# SAOUHSC_02681 (Nitrate reductase (quinone)), Staphylococcus aureus

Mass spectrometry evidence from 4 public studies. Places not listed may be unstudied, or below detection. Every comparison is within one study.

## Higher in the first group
ciprofloxacin-resistant Staphylococcus aureus (strain NCTC 8325 background); A549 cell infection environment vs TSB medium: 3.1x (n=3)
ciprofloxacin-sensitive Staphylococcus aureus (strain NCTC 8325 background); A549 cell infection environment vs TSB medium: 2.1x (n=3)
Staphylococcus aureus USA300 JE2 strains grown in Mueller-Hinton broth; monensin-resistant mutant 2 vs susceptible parent strain: 2.3x (n=2)
Staphylococcus aureus USA300 JE2 strains grown in Mueller-Hinton broth; monensin-resistant mutant 3 vs susceptible parent strain: 1.9x (n=2)
Staphylococcus aureus USA300 JE2 strains grown in Mueller-Hinton broth; monensin-resistant mutant 4 vs susceptible parent strain: 1.8x (n=2)
Staphylococcus aureus NCTC 8325 cultures in stationary growth phase; 3.13 µM I16 vs DMSO, stationary phase: 2x (n=3)

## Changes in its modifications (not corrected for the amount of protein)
Y886 phosphorylation (Q2FVM1): Staphylococcus aureus cultures exposed to acidic DMEM; stp deletion vs wild type: 3.1x higher (n=4)
Y886 phosphorylation (Q2FVM1): Staphylococcus aureus cultures exposed to acidic DMEM; pknB deletion vs wild type: 3.7x higher (n=4)